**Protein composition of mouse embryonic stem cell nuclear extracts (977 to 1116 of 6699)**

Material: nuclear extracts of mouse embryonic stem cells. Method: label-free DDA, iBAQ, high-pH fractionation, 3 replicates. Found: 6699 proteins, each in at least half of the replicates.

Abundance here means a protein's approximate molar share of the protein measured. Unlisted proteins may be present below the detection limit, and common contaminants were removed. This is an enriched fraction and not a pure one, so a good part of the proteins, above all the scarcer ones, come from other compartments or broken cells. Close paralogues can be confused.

  ATP-dependent RNA helicase DDX19A (Ddx19a) [Q61655] | 0.017%, usual location: cytoplasm and nucleus
  Transcription factor Sp3 (Sp3) [O70494] | 0.017%, usual location: nucleus and pml body
  Histone deacetylase complex subunit SAP30 (Sap30) [O88574] | 0.016%, usual location: nucleus
  Protein max (Max) [P28574] | 0.016%, usual location: nucleus and cell projection
  Nucleolysin TIAR (Tial1) [P70318] | 0.016%, usual location: nucleus and cytoplasm
  Transformer-2 protein homolog alpha (Tra2a) [Q6PFR5] | 0.016%, usual location: nucleus
  Zinc finger CCCH domain-containing protein 14 (Zc3h14) [Q8BJ05] | 0.016%, usual location: nucleus
  TOX high mobility group box family member 4 (Tox4) [Q8BU11] | 0.016%, usual location: nucleus and chromosome
  EH domain-containing protein 1 (Ehd1) [Q9WVK4] | 0.016%, usual location: recycling endosome membrane and early endosome membrane
  Mitotic spindle assembly checkpoint protein MAD1 (Mad1l1) [Q9WTX8] | 0.016%, usual location: nucleus and chromosome
  Kinesin-like protein KIF23 (Kif23) [E9Q5G3] | 0.016%, usual location: nucleus and cytoplasm
  GTPase ERas (Eras) [Q7TN89] | 0.016%, usual location: cell membrane
  Triosephosphate isomerase (Tpi1) [P17751] | 0.016%, usual location: cytoplasm
  Cell division cycle-associated protein 2 (Cdca2) [Q14B71] | 0.016%, usual location: nucleus
  Ubiquitin carboxyl-terminal hydrolase 48 (Usp48) [Q3V0C5] | 0.016%, usual location: cytoplasm and nucleus
  Transketolase (Tkt) [P40142] | 0.016%
  Tubulin beta-4B chain (Tubb4b/Tubb4a) [P68372] | 0.016%, usual location: cytoplasm and cytoskeleton
  RNA-binding protein 42 (Rbm42) [Q91V81] | 0.016%, usual location: nucleus and cytoplasm
  Transcription intermediary factor 1-alpha (Trim24) [Q64127] | 0.016%, usual location: nucleus and cytoplasm
  Midasin (Mdn1) [A2ANY6] | 0.016%
  Exosome complex component RRP46 (Exosc5) [Q9CRA8] | 0.016%, usual location: nucleus and nucleolus
  Zinc finger protein 638 (Znf638) [Q61464] | 0.016%, usual location: nucleus
  Exosome complex exonuclease RRP42 (Exosc7) [Q9D0M0] | 0.016%, usual location: nucleus and nucleolus
  RNA-binding protein with multiple splicing 2 (Rbpms2) [Q8VC52] | 0.016%, usual location: cytoplasm and nucleus
  Protein disulfide-isomerase (P4hb) [P09103] | 0.016%, usual location: endoplasmic reticulum and melanosome
  small monomeric GTPase (Rab1a) [Q5SW88] | 0.016%
  OCIA domain-containing protein 1 (Ociad1) [Q9CRD0] | 0.016%, usual location: endosome
  Pre-mRNA-splicing factor SYF1 (Xab2) [Q9DCD2] | 0.016%, usual location: nucleus
  Elongation factor Tu, mitochondrial (Tufm) [Q8BFR5] | 0.016%, usual location: mitochondrion
  HIRA-interacting protein 3 (Hirip3) [Q8BLH7] | 0.016%, usual location: nucleus
  DNA-directed RNA polymerase I subunit RPA34 (Polr1g) [Q76KJ5] | 0.016%, usual location: nucleus and nucleolus
  DnaJ homolog subfamily C member 2 (Dnajc2) [P54103] | 0.016%, usual location: nucleus and cytoplasm
  Splicing factor 3B subunit 6 (Sf3b6) [P59708] | 0.016%, usual location: nucleus
  Peptidyl-prolyl cis-trans isomerase H (Ppih) [Q9D868] | 0.016%, usual location: nucleus and cytoplasm
  Cleavage and polyadenylation specificity factor subunit 7 (Cpsf7) [Q8BTV2] | 0.016%, usual location: nucleus and cytoplasm
  Pre-rRNA-processing protein TSR1 homolog (Tsr1) [Q5SWD9] | 0.016%, usual location: nucleus and nucleolus
  Coatomer subunit zeta-1 (Copz1) [P61924] | 0.016%, usual location: cytoplasm and Golgi
  MICOS complex subunit MIC13 (Micos13) [Q8R404] | 0.016%, usual location: mitochondrion
  Delta-1-pyrroline-5-carboxylate synthase (Aldh18a1) [Q9Z110] | 0.016%, usual location: mitochondrion
  Lysine--tRNA ligase (Kars1) [Q99MN1] | 0.016%, usual location: cytoplasm and cytosol
  Transcriptional regulator ATRX (Atrx) [Q61687] | 0.016%, usual location: nucleus and chromosome
  Origin recognition complex subunit 1 (Orc1) [Q9Z1N2] | 0.016%, usual location: nucleus
  NADH dehydrogenase [ubiquinone] 1 alpha subcomplex subunit 5 (Ndufa5) [Q9CPP6] | 0.016%, usual location: mitochondrion
  Translocon-associated protein subunit gamma (Ssr3) [Q9DCF9] | 0.015%, usual location: endoplasmic reticulum
  Interferon-stimulated 20 kDa exonuclease-like 2 (Isg20l2) [Q3U1G5] | 0.015%, usual location: nucleus and nucleolus
  Transcriptional activator protein Pur-alpha (Pura) [P42669] | 0.015%, usual location: nucleus
  Cleavage stimulation factor subunit 1 (Cstf1) [Q99LC2] | 0.015%, usual location: nucleus
  ATP-binding cassette sub-family F member 1 (Abcf1) [Q6P542] | 0.015%, usual location: cytoplasm and nucleus
  Mitochondrial import inner membrane translocase subunit Tim8 A (Timm8a1) [Q9WVA2] | 0.015%, usual location: mitochondrion
  DNA (cytosine-5)-methyltransferase 3A (Dnmt3a) [O88508] | 0.015%, usual location: nucleus and chromosome
  Spindlin-1 (Spin1) [Q61142] | 0.015%, usual location: nucleus and cytoplasm
  A-kinase anchor protein 8 (Akap8) [Q9DBR0] | 0.015%, usual location: nucleus and nucleolus
  Papillary Renal Cell carcinoma (Translocation-associated) (Prcc) [Q9EQC8] | 0.015%
  Sister chromatid cohesion protein PDS5 homolog B (Pds5b) [Q4VA53] | 0.015%, usual location: nucleus
  Peptidyl-prolyl cis-trans isomerase NIMA-interacting 1 (Pin1) [Q9QUR7] | 0.015%, usual location: nucleus and cytoplasm
  Pre-mRNA-splicing factor RBM22 (Rbm22) [Q8BHS3] | 0.015%, usual location: nucleus and cytoplasm
  Trifunctional enzyme subunit beta, mitochondrial (Hadhb) [Q99JY0] | 0.015%, usual location: mitochondrion and endoplasmic reticulum
  Nuclear pore complex protein Nup160 (Nup160) [Q9Z0W3] | 0.015%, usual location: nucleus and nuclear pore complex
  High mobility group protein B3 (Hmgb3) [O54879] | 0.015%, usual location: nucleus and chromosome
  Chromatin assembly factor 1 subunit A (Chaf1a) [Q9QWF0] | 0.015%, usual location: nucleus
  Nucleoporin NDC1 (Ndc1) [Q8VCB1] | 0.015%, usual location: nucleus and nuclear pore complex
  Serine-threonine kinase receptor-associated protein (Strap) [Q9Z1Z2] | 0.015%, usual location: cytoplasm and nucleus
  Dematin (Dmtn) [Q9WV69] | 0.015%, usual location: cytoplasm and cytosol
  PRKC apoptosis WT1 regulator protein (Pawr) [Q925B0] | 0.015%, usual location: cytoplasm and nucleus
  U3 small nucleolar ribonucleoprotein protein IMP3 (Imp3) [Q921Y2] | 0.015%, usual location: nucleus and nucleolus
  Coiled-coil domain-containing protein 137 (Ccdc137) [Q8R0K4] | 0.015%, usual location: chromosome
  Peptidyl-prolyl cis-trans isomerase G (Ppig) [A2AR02] | 0.015%, usual location: nucleus
  Peptidyl-prolyl cis-trans isomerase FKBP4 (Fkbp4) [P30416] | 0.015%, usual location: cytoplasm and cytosol
  Eukaryotic peptide chain release factor subunit 1 (Etf1) [Q8BWY3] | 0.015%, usual location: cytoplasm
  Cleavage stimulation factor subunit 2 tau variant (Cstf2t) [Q8C7E9] | 0.015%, usual location: nucleus
  3-beta-hydroxysteroid-Delta(8),Delta(7)-isomerase (Ebp) [P70245] | 0.015%, usual location: endoplasmic reticulum and nucleus
  Hsc70-interacting protein (St13) [Q99L47] | 0.015%, usual location: cytoplasm
  Na(+)/H(+) exchange regulatory cofactor NHE-RF1 (Nherf1) [P70441] | 0.015%, usual location: cytoplasm and apical cell membrane
  Nuclear cap-binding protein subunit 3 (Ncbp3) [Q8BZR9] | 0.015%, usual location: nucleus and cytoplasm
  Metaxin-2 (Mtx2) [O88441] | 0.015%, usual location: mitochondrion
  Nucleoporin SEH1 (Seh1l) [Q8R2U0] | 0.015%, usual location: chromosome and centromere
  Protein lin-7 homolog C (Lin7c) [O88952] | 0.015%, usual location: cell membrane and basolateral cell membrane
  Guanine nucleotide-binding protein G(i) subunit alpha-2 (Gnai2) [P08752] | 0.015%, usual location: cytoplasm and cytoskeleton
  Selenide, water dikinase 1 (Sephs1) [Q8BH69] | 0.015%, usual location: cell membrane and nucleus
  Translocon-associated protein subunit delta (Ssr4) [Q62186] | 0.015%, usual location: endoplasmic reticulum
  NADH dehydrogenase [ubiquinone] 1 alpha subcomplex subunit 10, mitochondrial (Ndufa10) [Q99LC3] | 0.014%, usual location: mitochondrion
  DNA-directed RNA polymerases I and III subunit RPAC1 (Polr1c) [P52432] | 0.014%, usual location: nucleus and cytoplasm
  Peptidyl-prolyl cis-trans isomerase FKBP8 (Fkbp8) [O35465] | 0.014%, usual location: mitochondrion
  Eukaryotic translation initiation factor 5 (Eif5) [P59325] | 0.014%, usual location: cytoplasm
  THO complex subunit 1 (Thoc1) [Q8R3N6] | 0.014%, usual location: nucleus and nucleoplasm
  Arf-GAP domain and FG repeat-containing protein 1 (Agfg1) [Q8K2K6] | 0.014%, usual location: nucleus and cytoplasmic vesicle
  Cleavage and polyadenylation specificity factor subunit 1 (Cpsf1) [Q9EPU4] | 0.014%, usual location: nucleus and nucleoplasm
  NADH dehydrogenase [ubiquinone] 1 beta subcomplex subunit 5, mitochondrial (Ndufb5) [Q9CQH3] | 0.014%, usual location: mitochondrion
  Pre-mRNA-splicing factor SYF2 (Syf2) [Q9D198] | 0.014%, usual location: nucleus
  Actin, alpha cardiac muscle 1 (Actc1/Acta2/Actg2) [P68033] | 0.014%, usual location: cytoplasm and cytoskeleton
  Nuclear cap-binding protein subunit 1 (Ncbp1) [Q3UYV9] | 0.014%, usual location: nucleus and cytoplasm
  Ragulator complex protein LAMTOR5 (Lamtor5) [Q9D1L9] | 0.014%, usual location: lysosome and cytoplasm
  Peptidyl-prolyl cis-trans isomerase FKBP11 (Fkbp11) [Q9D1M7] | 0.014%, usual location: membrane
  Chromosome-associated kinesin KIF4 (Kif4) [P33174] | 0.014%, usual location: nucleus and chromosome
  Origin recognition complex subunit 3 (Orc3) [Q9JK30] | 0.014%, usual location: nucleus and chromosome
  Dehydrogenase/reductase SDR family member 7B (Dhrs7b) [Q99J47] | 0.014%, usual location: endoplasmic reticulum
  Heterogeneous nuclear ribonucleoprotein H2 (Hnrnph2) [P70333] | 0.014%, usual location: nucleus and nucleoplasm
  Partner of Y14 and mago (Pym1) [Q8CHP5] | 0.014%, usual location: cytoplasm and nucleus
  Putative helicase MOV-10 (Mov10) [P23249] | 0.014%, usual location: cytoplasm and p-body
  Periodic tryptophan protein 1 homolog (Pwp1) [Q99LL5] | 0.014%, usual location: nucleus and nucleolus
  Cyclic AMP-responsive element-binding protein 1 (Creb1) [Q01147] | 0.014%, usual location: nucleus
  Serine/threonine-protein phosphatase PP1-beta catalytic subunit (Ppp1cb) [P62141] | 0.014%, usual location: cytoplasm and nucleus
  Pre-mRNA-splicing factor CWC22 homolog (Cwc22) [Q8C5N3] | 0.014%, usual location: nucleus
  Apoptosis regulator BAX (Bax) [Q07813] | 0.014%, usual location: mitochondrion and cytoplasm
  DNA repair protein XRCC1 (Xrcc1) [Q60596] | 0.014%, usual location: nucleus and chromosome
  Chromatin modification-related protein MEAF6 (Meaf6) [Q2VPQ9] | 0.014%, usual location: nucleus and nucleolus
  Integrin-linked kinase-associated serine/threonine phosphatase 2C (Ilkap) [Q8R0F6] | 0.014%, usual location: cytoplasm
  ATP synthase F(0) complex subunit k, mitochondrial (Atp5mk) [Q78IK2] | 0.014%, usual location: mitochondrion
  Cyclin-dependent kinase 2 (Cdk2) [P97377] | 0.014%, usual location: cytoplasm and cytoskeleton
  CGG triplet repeat-binding protein 1 (Cggbp1) [Q8BHG9] | 0.014%, usual location: nucleus
  14-3-3 protein beta/alpha (Ywhab) [Q9CQV8] | 0.014%, usual location: cytoplasm and melanosome
  Formin-binding protein 4 (Fnbp4) [Q6ZQ03] | 0.014%
  Integrator complex subunit 12 (Ints12) [Q9D168] | 0.014%, usual location: nucleus
  Replication factor C subunit 1 (Rfc1) [P35601] | 0.014%, usual location: nucleus
  Putative RNA-binding protein Luc7-like 1 (Luc7l) [Q9CYI4] | 0.014%
  DNA-directed RNA polymerase I subunit RPA49 (Polr1e) [Q8K202] | 0.014%, usual location: nucleus and nucleolus
  Polyhomeotic-like protein 1 (Phc1) [Q64028] | 0.014%, usual location: nucleus
  Histone H2B type 1-A (H2bc1) [P70696] | 0.014%, usual location: nucleus and chromosome
  Signal recognition particle subunit SRP54 (Srp54) [P14576] | 0.014%, usual location: nucleus and cytoplasm
  RNA helicase aquarius (Aqr) [Q8CFQ3] | 0.014%, usual location: nucleus and nucleoplasm
  U3 small nucleolar RNA-associated protein 25 homolog (Utp25) [Q8BTT6] | 0.014%, usual location: nucleus and nucleolus
  Acidic leucine-rich nuclear phosphoprotein 32 family member E (Anp32e) [P97822] | 0.014%, usual location: cytoplasm and nucleus
  PRA1 family protein 3 (Arl6ip5) [Q8R5J9] | 0.014%, usual location: endoplasmic reticulum and cell membrane
  WD repeat-containing protein 82 (Wdr82) [Q8BFQ4] | 0.014%, usual location: nucleus and chromosome
  Keratin, type I cytoskeletal 19 (Krt19) [P19001] | 0.014%
  60S ribosomal export protein NMD3 (Nmd3) [Q99L48] | 0.014%, usual location: cytoplasm and nucleus
  E3 ubiquitin/ISG15 ligase TRIM25 (Trim25) [Q61510] | 0.014%, usual location: cytoplasm and stress granule
  Cyclin dependent kinase 2 associated protein 1 (Cdk2ap1) [F2Z4B3] | 0.013%
  Bone marrow stromal antigen 2 (Bst2) [Q8R2Q8] | 0.013%, usual location: Golgi and cell membrane
  Crooked neck-like protein 1 (Crnkl1) [P63154] | 0.013%, usual location: nucleus
  Chloride intracellular channel protein 4 (Clic4) [Q9QYB1] | 0.013%, usual location: cytoplasm and cytoskeleton
  UV excision repair protein RAD23 homolog B (Rad23b) [P54728] | 0.013%, usual location: nucleus and cytoplasm
  Bromodomain adjacent to zinc finger domain protein 2A (Baz2a) [Q91YE5] | 0.013%, usual location: nucleus and nucleolus
  Processing of precursor 1, ribonuclease P/MRP family, (S. cerevisiae) (Pop1) [Q9D4G5] | 0.013%
  Sorting and assembly machinery component 50 homolog (Samm50) [Q8BGH2] | 0.013%, usual location: mitochondrion and cytoplasm
  BOS complex subunit NCLN (Ncln) [Q8VCM8] | 0.013%, usual location: endoplasmic reticulum
  Integrator complex subunit 3 (Ints3) [Q7TPD0] | 0.013%, usual location: nucleus and cytoplasm
  Oligosaccharyltransferase complex subunit OSTC (Ostc) [Q78XF5] | 0.013%, usual location: endoplasmic reticulum and membrane
  Zinc finger RNA-binding protein (Zfr) [O88532] | 0.013%, usual location: nucleus and cytoplasm
  Mitochondrial inner membrane protein OXA1L (Oxa1l) [Q8BGA9] | 0.013%, usual location: mitochondrion